ATP synthase F(0) complex subunit B1, mitochondrial (XP_003355292.1), Sus scrofa

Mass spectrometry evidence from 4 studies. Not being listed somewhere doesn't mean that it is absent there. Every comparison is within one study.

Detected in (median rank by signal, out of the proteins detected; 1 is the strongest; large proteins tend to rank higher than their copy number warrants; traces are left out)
- heart; rank 110 of 1300 (2 studies, 110 to 120)
- muscle satellite cells; rank 280 of 2700 (1 study)
- skeletal muscle (thigh); rank 240 of 1700 (1 study)
- skeletal muscle (upper arm); rank 260 of 1600 (1 study)
- skeletal muscle; rank 300 of 1800 (2 studies, 180 to 420)
- biceps femoris muscle; rank 280 of 910 (1 study)
- triceps brachii muscle; rank 320 of 950 (1 study)
- maxillary alveolar bone; rank 300 of 430 (1 study)

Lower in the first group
- DMD exon 52 deletion vs wild type, younger than 1 week, in skeletal muscle of domestic pigs: 3.5× (n=4)